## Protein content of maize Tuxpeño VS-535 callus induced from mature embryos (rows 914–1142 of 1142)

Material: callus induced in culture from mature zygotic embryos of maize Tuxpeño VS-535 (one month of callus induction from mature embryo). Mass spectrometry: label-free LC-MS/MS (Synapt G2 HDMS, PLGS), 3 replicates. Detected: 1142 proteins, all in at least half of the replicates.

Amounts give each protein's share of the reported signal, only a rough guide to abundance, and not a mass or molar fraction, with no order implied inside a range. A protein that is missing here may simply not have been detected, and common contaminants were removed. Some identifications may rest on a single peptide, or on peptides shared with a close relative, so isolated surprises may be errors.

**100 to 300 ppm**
gene or accession	protein
ANT1	ADP,ATP carrier protein 1, mitochondrial
ANT1_1	ADP_ATP carrier protein 1_ mitochondrial
ANT2	ADP_ATP carrier protein 2_ mitochondrial
aos2	Cytochrome P450 CYP74A19
B4FCY0	Elongation factor 1-gamma 2
B4G1F3	Tubulin beta chain
B6SNV5	40S ribosomal protein S17-4
B6SU31	Glutathione peroxidase
B6SUP5	Cytochrome P450 CYP74A19
B6T505	Tubulin beta chain
B6TF69	Ketol-acid reductoisomerase
B6TJT5	14-3-3-like protein GF14-6
B6TLR1	Vignain
B6TP36	Prohibitin
B6TPJ8	Fructokinase-2
B6U0V6	Endoplasmin
B6U1T9	2-hydroxyphytanoyl-CoA lyase
B6UH55	Vacuolar ATP synthase catalytic subunit A
B6UH57	40S ribosomal protein S17-4
BIO2_0	Biotin synthase
C0P597	Tubulin beta chain
C0PAD4	CCHC-type domain-containing protein
C5IHD0	Pyruvate_ phosphate dikinase
CEP1	KDEL-tailed cysteine endopeptidase CEP1
CPN60B1	Chaperonin 60 subunit beta 1_ chloroplastic
CYP74A2_1	Allene oxide synthase 2
ENO1_1	Enolase 1
exg1	Exoglucanase
FAD6C	40S ribosomal protein S8
FRK1	Fructokinase-1
FRK1_1	Fructokinase-1
GLN6	Glutamine synthetase root isozyme 1
GRF1	14-3-3-like protein GF14-6
GRF1_4	14-3-3-like protein GF14-6
GRF2	14-3-3-like protein GF14-12
hsp	Hsp70 protein
HSP70-10_1	Heat shock protein 10_ mitochondrial
LIP_6	Lipase
LOC100191390	Exoglucanase1
LOC100191888	2-hydroxyacyl-CoA lyase
LOC100193695	Ketol-acid reductoisomerase
LOC100279512	General regulatory factor2
LOC100283989	Stem-specific protein TSJT1
LOC100382290	Tubulin beta chain
LOC103641409	Beta-glucosidase 17
LOC541990	Glutathione S-transferase 3
LOC542520	Glutamine synthetase
MED36A_0	Mediator of RNA polymerase II transcription subunit 36a
Os01g0505400	2-hydroxyacyl-CoA lyase
Os05g0573700_2	Ketol-acid reductoisomerase_ chloroplastic
P49087	V-type proton ATPase catalytic subunit A
P80610	Unknown protein from spot 128 of 2D-PAGE of etiolated coleoptile
Q19R76	Actin
Q9ZTT0	6-phosphogluconate dehydrogenase isoenzyme B
rf2a	Aldehyde dehydrogenase 2-1
tif4A2	Translation initiation factor 4A2
TUBB2	Tubulin beta-2 chain
TUBB5	Tubulin beta-5 chain
TUBB6	Tubulin beta-6 chain
TUBB7	Tubulin beta-7 chain
TUBB7_3	Tubulin beta chain
TUBB8	Tubulin beta-8 chain
USP_2	UDP-sugar pyrophosphorylase
VATA_1	V-type proton ATPase catalytic subunit A
VATA_2	V-type proton ATPase catalytic subunit A
Z138B04_Z333J11.32	Glutathione peroxidase
ZEAMMB73_Zm00001d008739	2-hydroxyacyl-CoA lyase
ZEAMMB73_Zm00001d014462	40S ribosomal protein S14
ZEAMMB73_Zm00001d014792	Shepherd-like1
ZEAMMB73_Zm00001d017857	ADP_ATP carrier protein
ZEAMMB73_Zm00001d018370	Leucine aminopeptidase 2 chloroplastic
ZEAMMB73_Zm00001d018953	Heat shock 70 kDa protein 14
ZEAMMB73_Zm00001d025617	General regulatory factor2
ZEAMMB73_Zm00001d031971	Vignain
ZEAMMB73_Zm00001d034015	Exoglucanase1
ZEAMMB73_Zm00001d035937	Chaperonin 60 subunit beta 2 chloroplastic
ZEAMMB73_Zm00001d042536	Fructokinase1
ZEAMMB73_Zm00001d043158	Tubulin beta chain
ZEAMMB73_Zm00001d045000	40S ribosomal protein S17-4
ZEAMMB73_Zm00001d051392	Glutathione peroxidase
ZEAMMB73_Zm00001d051685	ADP_ATP carrier protein 2_ mitochondrial
ZEAMMB73_Zm00001d051804	Glutamine synthetase
ZEAMMB73_Zm00001d053765	Vacuolar proton pump3
Zm00014a_019400	Putative phospholipid hydroperoxide glutathione peroxidase 6_ mitochondrial
Zm00014a_032898	Glutamine synthetase
Zm00014a_038664	Endoplasmin

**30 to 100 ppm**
gene or accession	name
APX4	Putative L-ascorbate peroxidase 4
B4FB39	S10_plectin domain-containing protein
B4FIT6	aconitate hydratase
B4FN97	Isocitrate dehydrogenase
B4FR06	Gln-synt_C domain-containing protein
B4FRX8	PEROXIDASE_4 domain-containing protein
B4FT28	Glutamine synthetase
B4FT47	14_3_3 domain-containing protein
B4G0I7	Peptidase A1 domain-containing protein
B6SHF0	14-3-3-like protein
B6SHK4	14-3-3-like protein
B6SWA0	Phenylalanine ammonia-lyase
B6SXV4	Peroxisomal fatty acid beta-oxidation multifunctional protein
B6SZB9	14-3-3-like protein
B6T206	Proteasome subunit alpha type
B6T669	Cysteine protease 1
B6T7L9	14-3-3-like protein
B6T834	40S ribosomal protein S3a
B6T8L0	40S ribosomal protein S9
B6T8L8	Uridine 5-monophosphate synthase
B6TAC5	40S ribosomal protein S3a
B6TE43	Glutamine synthetase
B6TT83	SRC2
B6TUC4	Glycine-rich RNA-binding protein 2
B6U0Z0	Phenylalanine ammonia-lyase
B6U7Y2	Glutathione peroxidase
B7ZXK1	Aspartate aminotransferase
C0HE21	KH type-2 domain-containing protein
C0P4F7	KH type-2 domain-containing protein
C0P9V8	RRM domain-containing protein
C0PD05	malate synthase
C0PGK5	Uncharacterized protein
C0PL08	C2 domain-containing protein
C0PNE4	Gln_synt_b-grasp domain-containing protein
C4J9E9	PfkB domain-containing protein
C5IHD4	Pyruvate_ phosphate dikinase
CAT2	Catalase isozyme 2
CDKF-2_20	Putative cyclin-dependent kinase F-2
CICDH_3	Isocitrate dehydrogenase
CIPK14_1	Non-specific serine/threonine protein kinase
CKX7_1	Cytokinin dehydrogenase 7
CYP72A14_5	Cytochrome P450 72A14
EXO_1	Protein EXORDIUM
FOR1_1	Polygalacturonase inhibitor 1
GF14C_1	14-3-3-like protein GF14-C
GF14C_4	14-3-3-like protein GF14-C
GF14D_0	14-3-3-like protein GF14-D
GF14D_2	14-3-3-like protein GF14-D
GF14D_4	14-3-3-like protein GF14-D
GLN2	Glutamine synthetase, chloroplastic
GP	Glutathione peroxidase
gst3a	Glutathione transferase III(A)
GSTX4	Putative glutathione S-transferase
HSP70-10_0	Heat shock protein 10_ mitochondrial
LOC100191224	Proteasome subunit alpha type
LOC100272371	Isocitrate dehydrogenase
LOC100273579	Phenylalanine ammonia-lyase
LOC100273989	Peroxidase
LOC100277743	Triacylglycerol lipase-like 1
LOC100280060	Glutathione peroxidase
LOC100281532	Phenylalanine ammonia-lyase
LOC100282167	Fibrillarin-2
LOC100282717	40S ribosomal protein S3a
LOC100282862	40S ribosomal protein S9
LOC100283778	Glycine-rich RNA-binding protein 2
LOC100285226	14-3-3-like protein
LOC100382295	UTP--glucose-1-phosphate uridylyltransferase
LOC100383576	Tubulin beta chain
LOC103634415	Peroxidase
LOC103643291	14-3-3-like protein
LOC103646212	Adenosine kinase 2
LOC103650330	Beta-glucosidase 17
LOC542185	Chaperonin 60 subunit beta 2 chloroplastic
LOC542230	Catalase
LOC542285	14-3-3-like protein
MDAR5	Monodehydroascorbate reductase 5_ mitochondrial
mir3	Cysteine proteinase Mir3
NDPK1	Nucleoside diphosphate kinase
Os08g0548900_1	Proteasome subunit alpha type
Os11g0599500	DEAD-box ATP-dependent RNA helicase 52C
PAD1	Proteasome subunit alpha type
PAD1_0	Proteasome subunit alpha type
PAL	Phenylalanine ammonia-lyase
PER2_13	Peroxidase
PER2_18	Peroxidase
PGMC2_4	Phosphoglucomutase_ cytoplasmic 2
PMGI_0	2_3-bisphosphoglycerate-independent phosphoglycerate mutase
PMGI_5	2_3-bisphosphoglycerate-independent phosphoglycerate mutase
PPDK2	Pyruvate_ phosphate dikinase 2
Q5XPI0	Putative 14-3-3 protein
Q6PLR9	14-3-3-like protein
Q7XAT3	Glufosinate-resistant glutamine synthetase
Q9S9H1	FUSICOCCIN receptor 30 kDa protein
RBG2_0	Glycine-rich RNA-binding protein 2_ mitochondrial
RPS3A_2	40S ribosomal protein S3a
RPS9C_0	40S ribosomal protein S9-2
TS1_3	Threonine synthase 1_ chloroplastic
UGPA_3	UTP--glucose-1-phosphate uridylyltransferase
UXS6_0	UDP-glucuronic acid decarboxylase 6
ZB8_1	Phenylalanine ammonia-lyase
ZB8_2	Phenylalanine ammonia-lyase
ZB8_5	Phenylalanine ammonia-lyase
ZB8_6	Phenylalanine ammonia-lyase
ZB8_9	Phenylalanine ammonia-lyase
ZEAMMB73_Zm00001d003017	Adenosine kinase 2
ZEAMMB73_Zm00001d005608	40S ribosomal protein S4-3
ZEAMMB73_Zm00001d007446	14-3-3-like protein
ZEAMMB73_Zm00001d010321	Pyruvate orthophosphate dikinase2
ZEAMMB73_Zm00001d014000	Putative UDP-arabinopyranose mutase 5
ZEAMMB73_Zm00001d015426	V-type proton ATPase catalytic subunit A
ZEAMMB73_Zm00001d015992	Uncharacterized protein
ZEAMMB73_Zm00001d016118	ATP synthase subunit 1
ZEAMMB73_Zm00001d017275	Phenylalanine ammonia-lyase
ZEAMMB73_Zm00001d017434	14-3-3-like protein GF14 nu
ZEAMMB73_Zm00001d018856	14-3-3-like protein GF14 nu
ZEAMMB73_Zm00001d021885	Triose phosphate isomerase1
ZEAMMB73_Zm00001d022279	Peroxidase
ZEAMMB73_Zm00001d026399	UDP-glucuronic acid decarboxylase 5
ZEAMMB73_Zm00001d027512	60S ribosomal protein L5-1
ZEAMMB73_Zm00001d030114	60S ribosomal protein L7-2
ZEAMMB73_Zm00001d031688	Putative 14-3-3 protein
ZEAMMB73_Zm00001d033357	14-3-3-like protein GF14 nu
ZEAMMB73_Zm00001d037205	Protein EXORDIUM
ZEAMMB73_Zm00001d039079	Isocitrate dehydrogenase2
ZEAMMB73_Zm00001d039777	Cell number regulator 8
ZEAMMB73_Zm00001d044754	Pyrophosphate--fructose 6-phosphate 1-phosphotransferase subunit beta 2
ZEAMMB73_Zm00001d045544	Chaperonin 60 subunit beta 2 chloroplastic
ZEAMMB73_Zm00001d047525	Heat shock 70 kDa protein 14
ZEAMMB73_Zm00001d051163	Phenylalanine ammonia-lyase
ZEAMMB73_Zm00001d051885	ATG8-interacting protein 1
ZEAMMB73_Zm00001d053223	L-ascorbate peroxidase 3 peroxisomal
ZEAMMB73_Zm00001d053308	Uncharacterized protein
Zm00014a_001064	14-3-3-like protein GF14-C
Zm00014a_001578	RuBisCO large subunit-binding protein subunit beta_ chloroplastic
Zm00014a_015572	14-3-3-like protein GF14-C
Zm00014a_021369	Peroxisomal fatty acid beta-oxidation multifunctional protein
Zm00014a_022094	4-hydroxy-7-methoxy-3-oxo-3,4-dihydro-2H-1,4-benzoxazin-2-yl glucosidebeta-D-glucosidase
Zm00014a_029755	Adenosine kinase 2
Zm00014a_032332	4-hydroxy-7-methoxy-3-oxo-3,4-dihydro-2H-1,4-benzoxazin-2-yl glucosidebeta-D-glucosidase
Zm00014a_036250	Cytosol aminopeptidase domain-containing protein

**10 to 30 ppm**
gene	name
LOC100283325	60S ribosomal protein L9
RPL9_3	60S ribosomal protein L9
ZEAMMB73_Zm00001d054084	60S ribosomal protein L9-1